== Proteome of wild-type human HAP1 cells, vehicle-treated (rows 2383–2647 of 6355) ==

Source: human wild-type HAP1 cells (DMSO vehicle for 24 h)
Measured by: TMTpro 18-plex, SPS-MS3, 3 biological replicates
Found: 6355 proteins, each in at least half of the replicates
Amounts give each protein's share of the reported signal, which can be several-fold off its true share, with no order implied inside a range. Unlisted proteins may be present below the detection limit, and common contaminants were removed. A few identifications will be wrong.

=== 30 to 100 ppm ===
gene_name	protein_name
AACS	Acetoacetyl-CoA synthetase
ABCC1	Multidrug resistance-associated protein 1
ABHD10	Palmitoyl-protein thioesterase ABHD10, mitochondrial
ACOT13	Acyl-coenzyme A thioesterase 13
ACP1	Low molecular weight phosphotyrosine protein phosphatase
ACTR10	Actin-related protein 10
ADA	Adenosine deaminase
ADD3	Gamma-adducin
AKAP13	A-kinase anchor protein 13
ALDH6A1	Methylmalonate-semialdehyde/malonate-semialdehyde dehydrogenase [acylating], mitochondrial
ALDOC	Fructose-bisphosphate aldolase C
ANKHD1	Ankyrin repeat and KH domain-containing protein 1
ANKRD28	Serine/threonine-protein phosphatase 6 regulatory ankyrin repeat subunit A
AP3S1	AP-3 complex subunit sigma-1
ARF5	ADP-ribosylation factor 5
ARF6	ADP-ribosylation factor 6
ARFGAP1	ADP-ribosylation factor GTPase-activating protein 1
ARHGAP1	Rho GTPase-activating protein 1
ARHGAP35	Rho GTPase-activating protein 35
ARL2	ADP-ribosylation factor-like protein 2
ARL3	ADP-ribosylation factor-like protein 3
ARRB2	Beta-arrestin-2
ATL2	Atlastin-2
ATP5MJ	ATP synthase F(0) complex subunit j, mitochondrial
ATP6V0D1	V-type proton ATPase subunit d 1
BAG3	BAG family molecular chaperone regulator 3
BDH2	Dehydrogenase/reductase SDR family member 6
BLM	RecQ-like DNA helicase BLM
BOLA2	BolA-like protein 2
BPNT2	Golgi-resident adenosine 3',5'-bisphosphate 3'-phosphatase
BTF3L4	Transcription factor BTF3 homolog 4
C11orf54	Ester hydrolase C11orf54
CAPNS1	Calpain small subunit 1
CD2BP2	CD2 antigen cytoplasmic tail-binding protein 2
CDC123	Translation initiation factor eIF2 assembly protein
CDK12	Cyclin-dependent kinase 12
CDKAL1	Threonylcarbamoyladenosine tRNA methylthiotransferase
CENPE	Centromere-associated protein E
CETN2	Centrin-2
CGAS	Cyclic GMP-AMP synthase
CHD1L	Chromodomain-helicase-DNA-binding protein 1-like
CHEK2	Serine/threonine-protein kinase Chk2
CHMP1B	Charged multivesicular body protein 1b
CHMP2A	Charged multivesicular body protein 2a
CMPK1	UMP-CMP kinase
CNOT3	CCR4-NOT transcription complex subunit 3
CNPY2	Protein canopy homolog 2
COMMD4	COMM domain-containing protein 4
COPE	Coatomer subunit epsilon
COX7B	Cytochrome c oxidase subunit 7B, mitochondrial
CPOX	Oxygen-dependent coproporphyrinogen-III oxidase, mitochondrial
CPSF4	Cleavage and polyadenylation specificity factor subunit 4
CRTAP	Cartilage-associated protein
CWC15	Spliceosome-associated protein CWC15 homolog
CWC22	Pre-mRNA-splicing factor CWC22 homolog
CWC27	Spliceosome-associated protein CWC27 homolog
DBI	Acyl-CoA-binding protein
DCTN3	Dynactin subunit 3
DCUN1D5	DCN1-like protein 5
DIS3L2	DIS3-like exonuclease 2
DPM1	Dolichol-phosphate mannosyltransferase subunit 1
DTD1	D-aminoacyl-tRNA deacylase 1
EHMT1	Histone-lysine N-methyltransferase EHMT1
EIF4E	Eukaryotic translation initiation factor 4E
ELAVL2/ELAVL4	ELAV-like protein 2
ELP3	Elongator complex protein 3
ENOSF1	Mitochondrial enolase superfamily member 1
ENY2	Transcription and mRNA export factor ENY2
EPB41L5	Band 4.1-like protein 5
EPHX1	Epoxide hydrolase 1
ERAL1	GTPase Era, mitochondrial
ERCC2	General transcription and DNA repair factor IIH helicase subunit XPD
ERCC3	General transcription and DNA repair factor IIH helicase/translocase subunit XPB
ERCC6L	DNA excision repair protein ERCC-6-like
ERI3	ERI1 exoribonuclease 3
ETFDH	Electron transfer flavoprotein-ubiquinone oxidoreductase, mitochondrial
EXOC7	Exocyst complex component 7
EXOC8	Exocyst complex component 8
EXOSC5	Exosome complex component RRP46
FAM3C	Protein FAM3C
FAM91A1	Protein FAM91A1
FKBP2	Peptidyl-prolyl cis-trans isomerase FKBP2
FMR1	Fragile X messenger ribonucleoprotein 1
FOXRED1	FAD-dependent oxidoreductase domain-containing protein 1
GAMT	Guanidinoacetate N-methyltransferase
GCDH	Glutaryl-CoA dehydrogenase, mitochondrial
GHITM	Growth hormone-inducible transmembrane protein
GINS4	DNA replication complex GINS protein SLD5
GLA	Alpha-galactosidase A
GPRASP2	G-protein coupled receptor-associated sorting protein 2
GPX1	Glutathione peroxidase 1
GRHPR	Glyoxylate reductase/hydroxypyruvate reductase
GSTK1	Glutathione S-transferase kappa 1
GTF2E1	General transcription factor IIE subunit 1
GUF1	Translation factor GUF1, mitochondrial
HEATR5B	HEAT repeat-containing protein 5B
HGH1	Protein HGH1 homolog
HJURP	Holliday junction recognition protein
HMGN2	Non-histone chromosomal protein HMG-17
HOMER2	Homer protein homolog 2
HOOK3	Protein Hook homolog 3
IFT172	Intraflagellar transport protein 172 homolog
IKBIP	Inhibitor of nuclear factor kappa-B kinase-interacting protein
INPPL1	Phosphatidylinositol 3,4,5-trisphosphate 5-phosphatase 2
INTS11	Integrator complex subunit 11
IRGQ	Immunity-related GTPase family Q protein
ITGAV	Integrin alpha-V
JPT1	Jupiter microtubule associated homolog 1
KATNA1	Katanin p60 ATPase-containing subunit A1
KDM2A	Lysine-specific demethylase 2A
KIF14	Kinesin-like protein KIF14
KIF20B	Kinesin-like protein KIF20B
KPNA1	Importin subunit alpha-5
KPNA6	Importin subunit alpha-7
LAMP2	Lysosome-associated membrane glycoprotein 2
LARP4	La-related protein 4
LEMD2	LEM domain-containing protein 2
LRWD1	Leucine-rich repeat and WD repeat-containing protein 1
LSM2	U6 snRNA-associated Sm-like protein LSm2
LZIC	Protein LZIC
MACROD1	ADP-ribose glycohydrolase MACROD1
MAP3K20	Mitogen-activated protein kinase kinase kinase 20
MAP4K4	Mitogen-activated protein kinase kinase kinase kinase 4
MAPK14	Mitogen-activated protein kinase 14
MAVS	Mitochondrial antiviral-signaling protein
MAX	Protein max
MBD1	Methyl-CpG-binding domain protein 1
MED4	Mediator of RNA polymerase II transcription subunit 4
MGA	MAX gene-associated protein
MGME1	Mitochondrial genome maintenance exonuclease 1
MKRN2	E3 ubiquitin-protein ligase makorin-2
MPI	Mannose-6-phosphate isomerase
MRPL16	Large ribosomal subunit protein uL16m
MRPL47	Large ribosomal subunit protein uL29m
MRPS15	Small ribosomal subunit protein uS15m
MRPS25	Small ribosomal subunit protein mS25
MRPS6	Small ribosomal subunit protein bS6m
MSI2	RNA-binding protein Musashi homolog 2
MTIF2	Translation initiation factor IF-2, mitochondrial
MTR	Methionine synthase
MTX1	Metaxin-1
MTX2	Metaxin-2
MVK	Mevalonate kinase
MYCBP	c-Myc-binding protein
MYO18A	Unconventional myosin-XVIIIa
N4BP1	NEDD4-binding protein 1
NAA35	N-alpha-acetyltransferase 35, NatC auxiliary subunit
NADK2	NAD kinase 2, mitochondrial
NAPG	Gamma-soluble NSF attachment protein
NDRG3	Protein NDRG3
NDUFAF4	NADH dehydrogenase [ubiquinone] 1 alpha subcomplex assembly factor 4
NECAP2	Adaptin ear-binding coat-associated protein 2
NEDD4L	E3 ubiquitin-protein ligase NEDD4-like
NFXL1	NF-X1-type zinc finger protein NFXL1
NIP7	60S ribosome subunit biogenesis protein NIP7 homolog
NOA1	Nitric oxide-associated protein 1
NRBP1	Nuclear receptor-binding protein
NSMCE3	Non-structural maintenance of chromosomes element 3 homolog
NTPCR	Cancer-related nucleoside-triphosphatase
NUBP2	Cytosolic Fe-S cluster assembly factor NUBP2
NUP43	Nucleoporin Nup43
OTX2	Homeobox protein OTX2
P4HA2	Prolyl 4-hydroxylase subunit alpha-2
PAK4	Serine/threonine-protein kinase PAK 4
PARP2	Poly [ADP-ribose] polymerase 2
PHIP	PH-interacting protein
PLIN2	Perilipin-2
POLD2	DNA polymerase delta subunit 2
PPHLN1	Periphilin-1
PPIL2	RING-type E3 ubiquitin-protein ligase PPIL2
PPP2CA	Serine/threonine-protein phosphatase 2A catalytic subunit alpha isoform
PPP3R1	Calcineurin subunit B type 1
PQBP1	Polyglutamine-binding protein 1
PREB	Guanine nucleotide-exchange factor SEC12
PRKCD	Protein kinase C delta type
PRKRA	Interferon-inducible double-stranded RNA-dependent protein kinase activator A
PRPSAP1	Phosphoribosyl pyrophosphate synthase-associated protein 1
PRRC2B	Protein PRRC2B
PRXL2A	Peroxiredoxin-like 2A
PSMD10	26S proteasome non-ATPase regulatory subunit 10
PSMG1	Proteasome assembly chaperone 1
PSMG3	Proteasome assembly chaperone 3
PSTPIP2	Proline-serine-threonine phosphatase-interacting protein 2
PTPN9	Tyrosine-protein phosphatase non-receptor type 9
PWP1	Periodic tryptophan protein 1 homolog
QTRT1	Queuine tRNA-ribosyltransferase catalytic subunit 1
RAB1B/RAB1C	Ras-related protein Rab-1B
RAB2A	Ras-related protein Rab-2A
RAB5A	Ras-related protein Rab-5A
RAB5B	Ras-related protein Rab-5B
RBBP7	Histone-binding protein RBBP7
RBM42	RNA-binding protein 42
RER1	Protein RER1
REXO2	Oligoribonuclease, mitochondrial
RIMOC1	RAB7A-interacting MON1-CCZ1 complex subunit 1
RMDN3	Regulator of microtubule dynamics protein 3
RNGTT	mRNA-capping enzyme
ROCK1	Rho-associated protein kinase 1
RP2	Protein XRP2
RPA2	Replication protein A 32 kDa subunit
RPL22L1	Ribosomal protein eL22-like
RPS21	Small ribosomal subunit protein eS21
RPS28	Small ribosomal subunit protein eS28
RPS6KA1	Ribosomal protein S6 kinase alpha-1
SCAMP1	Secretory carrier-associated membrane protein 1
SCAMP3	Secretory carrier-associated membrane protein 3
SCARB1	Scavenger receptor class B member 1
SCPEP1	Retinoid-inducible serine carboxypeptidase
SLC16A1	Monocarboxylate transporter 1
SLC38A5	Sodium-coupled neutral amino acid transporter 5
SMARCA1	SWI/SNF-related matrix-associated actin-dependent regulator of chromatin subfamily A member 1
SMARCB1	SWI/SNF-related matrix-associated actin-dependent regulator of chromatin subfamily B member 1
SMG1	Serine/threonine-protein kinase SMG1
SMG8	Nonsense-mediated mRNA decay factor SMG8
SNAP29	Synaptosomal-associated protein 29
SNX12	Sorting nexin-12
SP1	Transcription factor Sp1
SPAG7	Sperm-associated antigen 7
SPC25	Kinetochore protein Spc25
SRSF4	Serine/arginine-rich splicing factor 4
STAT5B/STAT5A	Signal transducer and activator of transcription 5B
STK39	STE20/SPS1-related proline-alanine-rich protein kinase
STRBP	Spermatid perinuclear RNA-binding protein
STXBP1	Syntaxin-binding protein 1
SUGP1	SURP and G-patch domain-containing protein 1
SURF6	Surfeit locus protein 6
SUZ12	Polycomb protein SUZ12
TBC1D9B	TBC1 domain family member 9B
TCF25	Ribosome quality control complex subunit TCF25
TFB2M	Dimethyladenosine transferase 2, mitochondrial
THOC7	THO complex subunit 7
TMA16	Translation machinery-associated protein 16
TMED4	Transmembrane emp24 domain-containing protein 4
TMED9	Transmembrane emp24 domain-containing protein 9
TMEM43	Transmembrane protein 43
TOX4	TOX high mobility group box family member 4
TRAPPC11	Trafficking protein particle complex subunit 11
TRIM22	E3 ubiquitin-protein ligase TRIM22
TRIM26	Tripartite motif-containing protein 26
TRIP4	Activating signal cointegrator 1
TTI1	TELO2-interacting protein 1 homolog
TUBB4A	Tubulin beta-4A chain
TUBB6	Tubulin beta-6 chain
TWF1	Twinfilin-1
TXN2	Thioredoxin, mitochondrial
TXNRD2	Thioredoxin reductase 2, mitochondrial
UCK2	Uridine-cytidine kinase 2
UROD	Uroporphyrinogen decarboxylase
USP22	Ubiquitin carboxyl-terminal hydrolase 22
USP8	Ubiquitin carboxyl-terminal hydrolase 8
UTP3	Something about silencing protein 10
VKORC1L1	Vitamin K epoxide reductase complex subunit 1-like protein 1
VPS33A	Vacuolar protein sorting-associated protein 33A
VPS33B	Vacuolar protein sorting-associated protein 33B
VTA1	Vacuolar protein sorting-associated protein VTA1 homolog
WASHC4	WASH complex subunit 4
WIZ	Protein Wiz
XPNPEP3	Xaa-Pro aminopeptidase 3
XPO6	Exportin-6
YJU2	Splicing factor YJU2
YTHDC1	YTH domain-containing protein 1
ZMAT2	Zinc finger matrin-type protein 2
ZMYM4	Zinc finger MYM-type protein 4
ZNF207	BUB3-interacting and GLEBS motif-containing protein ZNF207
ZNF281	Zinc finger protein 281